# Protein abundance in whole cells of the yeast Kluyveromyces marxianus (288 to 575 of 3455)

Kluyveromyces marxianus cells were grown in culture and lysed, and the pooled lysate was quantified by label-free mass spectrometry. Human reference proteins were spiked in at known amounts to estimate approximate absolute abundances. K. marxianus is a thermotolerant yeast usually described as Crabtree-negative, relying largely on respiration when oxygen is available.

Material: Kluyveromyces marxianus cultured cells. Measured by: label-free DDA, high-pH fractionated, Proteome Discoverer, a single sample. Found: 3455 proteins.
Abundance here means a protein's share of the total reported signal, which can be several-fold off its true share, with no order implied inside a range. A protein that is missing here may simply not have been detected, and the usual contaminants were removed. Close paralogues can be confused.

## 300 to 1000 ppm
gene_name,description
ADE6,Phosphoribosylformylglycinamidine synthase
ADH3,Alcohol dehydrogenase 3
ALD6,Magnesium-activated aldehyde dehydrogenase
APE2,Aminopeptidase
ARA1,D-arabinose dehydrogenase
ARC1,GU4 nucleic-binding protein 1
ARG3,Ornithine carbamoyltransferase
ARG4,Argininosuccinate lyase
ARO1,Pentafunctional AROM polypeptide
ATP20,ATP synthase subunit g
BNI1,FH2 super family
CCT3,T-complex protein 1 subunit gamma
CCT8,T-complex protein 1 subunit theta
CMD1,Calmodulin
COX13,"Cytochrome c oxidase subunit 6A, mitochondrial"
DBP2,ATP-dependent RNA helicase DBP2
ENA5,Sodium transport ATPase 5
FPR1,Peptidylprolyl isomerase
FPS1,Farnesyl pyrophosphate synthetase
GCN1,Translational activator GCN1
GLY1,Low specificity L-threonine aldolase
GOR1,Putative 2-hydroxyacid dehydrogenase YNL274C
GVP36,Protein GVP36
HBS1,Eukaryotic peptide chain release factor GTP-binding subunit
HEK2,KH domain-containing protein YBL032W
HEM15,Ferrochelatase
HSP10,10 kDa heat shock protein
KAP123,Importin subunit beta-4
KGD2,Dihydrolipoyllysine-residue succinyltransferase component of 2-oxoglutarate dehydrogenase complex
KLMA_10435,Putative prolyl-tRNA synthetase YHR020W
KLMA_20392,Delta(12) fatty acid desaturase
KLMA_60181,"Arginine biosynthesis bifunctional protein ArgJ, mitochondrial"
KLMA_80149,Leukotriene A(4) hydrolase
LEU4,2-isopropylmalate synthase
LYS2,L-aminoadipate-semialdehyde dehydrogenase
LYS4,"Homoaconitase, mitochondrial"
MNP1,39S ribosomal protein L12
NSA1,Uncharacterized protein
P06732ups,Creatine kinase M-type (Chain 1-381)
P16083ups,Ribosyldihydronicotinamide dehydrogenase [quinone] (Chain 2-231)
PFK1,ATP-dependent 6-phosphofructokinase
PGM2,Phosphoglucomutase-2
PGS1,CDP-diacylglycerol--glycerol-3-phosphate 3-phosphatidyltransferase
PIR3,Cell wall mannoprotein HSP150
PMI40,Mannose-6-phosphate isomerase
PRE10,Proteasome endopeptidase complex
RIP1,"Cytochrome b-c1 complex subunit Rieske, mitochondrial"
RNR1,Ribonucleoside-diphosphate reductase
RPA190,DNA-directed RNA polymerase subunit
RPL22A,60S ribosomal protein L22-A
RPN2,26S proteasome regulatory subunit RPN2
RTC3,SDO1-like protein YHR087W
SEC21,Coatomer subunit gamma
SEC31,Protein transport protein SEC31
SEC7,Protein transport protein SEC7
SES1,Seryl-tRNA synthetase
SUI2,Eukaryotic translation initiation factor 2 subunit alpha
SUP45,Eukaryotic peptide chain release factor subunit 1
TIF3,Eukaryotic translation initiation factor 4B
TIF4632,Eukaryotic initiation factor 4F subunit p150
TIM44,Mitochondrial import inner membrane translocase subunit TIM44
TPM2,Tropomyosin-2
TRR1,Thioredoxin reductase
VMA2,Vacuolar proton pump subunit B
VPS1,Vacuolar protein sorting-associated protein 1
WRS1,Tryptophanyl-tRNA synthetase
YIM1,Uncharacterized protein YMR152W
YPR1,Putative reductase 1

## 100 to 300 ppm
gene,description
ABF2,Putative high mobility group protein B3-like protein
ABP1,Actin-binding protein
ACH1,Acetyl-CoA hydrolase
Acot10,Acyl-coenzyme A thioesterase 10
ACP1,Acyl carrier protein
ADE1,Phosphoribosylaminoimidazole-succinocarboxamide synthase
ADE2,Phosphoribosylaminoimidazole carboxylase
ADE4,Amidophosphoribosyltransferase
adh,Alcohol dehydrogenase
ADO1,Adenosine kinase
AIM9,Uncharacterized protein YER080W
ALD5,Aldehyde dehydrogenase 5
ARC19,Actin-related protein 2/3 complex subunit 4
ARC35,Arp2/3 complex 34 kDa subunit
ARG8,Acetylornithine aminotransferase
ARO3,Phospho-2-dehydro-3-deoxyheptonate aldolase
ARO4,Phospho-2-dehydro-3-deoxyheptonate aldolase
ARO8,Aromatic amino acid aminotransferase 1
ATP16,ATP synthase subunit delta
BDH1,"(2R,3R)-2,3-butanediol dehydrogenase"
BGL2,Glucan 1
BNA3,Probable kynurenine--oxoglutarate transaminase BNA3
CBF5,Centromere/microtubule-binding protein CBF5
CCP1,Peroxidase
CCT2,T-complex protein 1 subunit beta
CCT4,T-complex protein 1 subunit delta
CCT5,T-complex protein 1 subunit epsilon
CCT7,T-complex protein 1 subunit eta
CDC10,Cell division control protein 10
CDC12,Cell division control protein 12
CDC3,Cell division control protein 3
CDC39,General negative regulator of transcription subunit 1
CHO2,Phosphatidylethanolamine N-methyltransferase
CKI1,Choline kinase
COP1,Coatomer subunit alpha
COX4,Cytochrome c oxidase subunit 4
COX6,Cytochrome c oxidase subunit 6
COY1,Protein CASP
CPA1,Carbamoyl-phosphate synthase arginine-specific small chain
CPR3,Peptidyl-prolyl cis-trans isomerase
CRN1,Coronin
CSR1,Phosphatidylinositol transfer protein CSR1
CTR9,RNA polymerase-associated protein CTR9
CYS3,Cystathionine gamma-lyase
DED81,Asparaginyl-tRNA synthetase
DHH1,ATP-dependent RNA helicase DHH1
DNAJA1,Mitochondrial protein import protein MAS5
DRN1,CWF19-like protein DRN1
DYS1,Deoxyhypusine synthase
EIS1,Uncharacterized protein YMR031C
EMP47,Protein EMP47
ERG10,Acetyl-CoA acetyltransferase
ERG13,3-hydroxy-3-methylglutaryl coenzyme A synthase
FCJ1,MICOS complex subunit MIC60
FMP37,Mitochondrial pyruvate carrier
folD,Methylenetetrahydrofolate dehydrogenase
FRS1,Phenylalanyl-tRNA synthetase beta chain
FRS2,Phenylalanyl-tRNA synthetase alpha chain
FUR1,Uracil phosphoribosyltransferase
GAD1,Glutamate decarboxylase
GAS3,"1,3-beta-glucanosyltransferase"
GCV2,Glycine cleavage system P protein
GFA1,Glucosamine--fructose-6-phosphate aminotransferase [isomerizing]
GLC7,Serine/threonine-protein phosphatase
GLO1,Lactoylglutathione lyase
GLR1,Glutathione reductase
GPH1,"Alpha-1,4 glucan phosphorylase"
GRE2,NADPH-dependent methylglyoxal reductase GRE2
GRX2,Glutaredoxin-1
GRX5,Glutaredoxin
GSF2,Glucose-signaling factor 2
GTT1,Glutathione S-transferase 1
GUK1,Guanylate kinase
HARS,Histidyl-tRNA synthetase
HCR1,Eukaryotic translation initiation factor 3 subunit J
HIS4,Histidine biosynthesis trifunctional protein
HOM3,Aspartokinase
HOM6,Homoserine dehydrogenase
HYR1,Glutathione peroxidase
IKI3,Elongator complex protein 1
IMP4,U3 small nucleolar ribonucleoprotein protein IMP4
isp4,Sexual differentiation process protein isp4
IST2,Uncharacterized protein
IXR1,HMGB-UBF_HMG-box containing protein
KES1,Protein KES1
KLMA_10137,Cysteinyl-tRNA synthetase
KLMA_10181,Dipeptidyl peptidase 3
KLMA_10296,UPF0676 protein C1494.01
KLMA_10429,NADH dehydrogenase
KLMA_10560,Glutathione transferase 3
KLMA_10573,37S ribosomal protein NAM9
KLMA_10833,Uncharacterized protein C800.11
KLMA_20027,Uncharacterized protein
KLMA_20461,UPF0495 protein KLLA0D04334g
KLMA_30456,Protein translocation protein SEC63
KLMA_30573,Pheromone-regulated membrane protein 10
KLMA_30593,Spindle pole component SPC72
KLMA_40279,37S ribosomal protein S35
KLMA_40623,Delta(12) fatty acid desaturase
KLMA_40632,GTP-binding protein
KLMA_50039,Uncharacterized protein in HIS3 3'region
KLMA_50407,UPF0662 protein YPL260W
KLMA_50610,Adenylosuccinate synthetase
KLMA_60198,Protein transport protein SSS1
KLMA_70062,Covalently-linked cell wall protein 14
KTR3,Probable mannosyltransferase KTR3
KYE1,Enoate reductase 1
LAP4,Vacuolar aminopeptidase 1
LEU2,3-isopropylmalate dehydrogenase
MBF1,Multiprotein-bridging factor 1
MDH3,Malate dehydrogenase
MDN1,Midasin
MEF1,"Elongation factor G, mitochondrial"
MET14,Adenylyl-sulfate kinase
MET16,Phosphoadenosine phosphosulfate reductase
MET2,Homoserine O-acetyltransferase
MET22,3'(2')5'-bisphosphate nucleotidase
MIS1,C-1-tetrahydrofolate synthase
MLC1,Myosin light chain 1
MLS1,Malate synthase
MMF1,Protein MMF1
MOS1,MICOS complex subunit MIC10
MRPL2,60S ribosomal protein L2
MRPL3,54S ribosomal protein L3
NAP1,Nucleosome assembly protein
NCL1,tRNA (Cytosine-5-)-methyltransferase NCL1
NCP1,NADPH--cytochrome P450 reductase
NET1,Nucleolar protein NET1
NEW1,[NU+] prion formation protein 1
NIC96,Nuclear pore protein
NOG1,Nucleolar GTP-binding protein 1
NPL3,Heterogeneous nuclear ribonucleoprotein A3
ODC2,Mitochondrial 2-oxodicarboxylate carrier 2
OPI3,Phosphatidyl-N-methylethanolamine N-methyltransferase
PAN1,Actin cytoskeleton-regulatory complex protein PAN1
PAT1,DNA topoisomerase 2-associated protein PAT1
PCT1,Choline-phosphate cytidylyltransferase
PDR12,ATP-dependent permease PDR12
PDX1,Pyruvate dehydrogenase complex protein X component
PET123,37S ribosomal protein PET123
PHB2,Prohibitin
PHM7,Phosphate metabolism protein 7
PHO88,Inorganic phosphate transport protein PHO88
PKAR,cAMP-dependent protein kinase regulatory subunit
PMT2,Dolichyl-phosphate-mannose--protein mannosyltransferase 2
POL30,Proliferating cell nuclear antigen
PRE5,Proteasome endopeptidase complex
PRE9,Proteasome endopeptidase complex
PUP2,Proteasome endopeptidase complex
RET2,Coatomer subunit delta
RNA1,Ran GTPase-activating protein 1
RPA135,DNA-directed RNA polymerase subunit beta
RPB1,DNA-directed RNA polymerase subunit
RPB2,DNA-directed RNA polymerase subunit beta
RpL37a,Ribosomal_L37e super family
RPN1,26S proteasome regulatory subunit RPN1
RPN9,26S proteasome regulatory subunit RPN9
RPT1,26S protease regulatory subunit 7 homolog
RPT6,26S protease regulatory subunit 8 homolog
RRP5,rRNA biogenesis protein RRP5
RSC8,Chromatin structure-remodeling complex protein RSC8
RSM23,37S ribosomal protein S23
RSP5,E3 ubiquitin-protein ligase
SAC6,Fimbrin
SBP1,Single-stranded nucleic acid-binding protein
SEC18,Vesicular-fusion protein SEC18
SEC23,Protein transport protein SEC23
SEC24,Protein transport protein SEC24
SEC26,Coatomer subunit beta
SEC27,Coatomer subunit beta'
SEC4,Ras-related protein SEC4
SGT2,Small glutamine-rich tetratricopeptide repeat-containing protein 2
SHM1,Serine hydroxymethyltransferase
SLA2,ANTH_AP180_CALM
SNO3,Probable glutamine amidotransferase SNO3
SNU13,Ribonucloprotein
SOD2,Superoxide dismutase
SOL3,6-phosphogluconolactonase-like protein
SOU1,Sorbose reductase SOU1
SPE3,Spermidine synthase
SPF1,Cation-transporting ATPase
SPT16,FACT complex subunit SPT16
SPT5,Transcription elongation factor SPT5
SPT6,Transcription elongation factor Spt6
SRP1,Importin subunit alpha
SSD1,Protein SSD1
STL1,Sugar transporter STL1
STR2,Cystathionine gamma-synthase
SUB2,ATP-dependent RNA helicase SUB2
SUP35,Eukaryotic peptide chain release factor GTP-binding subunit
SUR7,Protein SUR7
SVF1,Survival factor 1
TCB1,Tricalbin-1
TCB3,Tricalbin-3
TCP1,T-complex protein 1 subunit alpha
TIF35,Eukaryotic translation initiation factor 3 subunit G
TIF45,Eukaryotic translation initiation factor 4E
TIM50,Mitochondrial import inner membrane translocase subunit TIM50
TIM9,Mitochondrial import inner membrane translocase subunit TIM9
TOM20,Mitochondrial import receptor subunit TOM20
TOM40,Mitochondrial import receptor subunit TOM40
TPD3,Protein phosphatase PP2A regulatory subunit A
TPS2,Trehalose-phosphatase
TRP5,Tryptophan synthase
TSC13,Enoyl reductase TSC13
TSL1,Trehalose synthase complex regulatory subunit TPS3
TUB1,Tubulin alpha chain
TUB2,Tubulin beta chain
TUP1,General transcriptional corepressor TUP1
TYS1,Tyrosine--tRNA ligase
UBA1,Ubiquitin-activating enzyme E1 1
URA5,Orotate phosphoribosyltransferase
URA6,Uridylate kinase
URA7,CTP synthase
URA9,"Dihydroorotate dehydrogenase (quinone), mitochondrial"
VMA4,V-type proton ATPase subunit E
XRN1,5'-3' exoribonuclease 1
YKT6,Synaptobrevin homolog YKT6
YPT1,GTP-binding protein YPT1
YRB1,Ran-specific GTPase-activating protein 1